Title: SPBC26H8.12 (Putative holocytochrome-c synthase), Schizosaccharomyces pombe

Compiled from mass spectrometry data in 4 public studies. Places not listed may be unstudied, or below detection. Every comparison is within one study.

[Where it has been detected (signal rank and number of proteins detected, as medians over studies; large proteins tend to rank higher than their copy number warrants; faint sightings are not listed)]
  cultured cells | rank 1300 of 2300 (3 studies, 810 to 1900)

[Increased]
  Schizosaccharomyces pombe whole-cell lysates | phosphate-free medium for 8 h vs before starvation | 1.4×
  Schizosaccharomyces pombe whole-cell lysates | phosphate-free medium for 12 h vs before starvation | 1.4×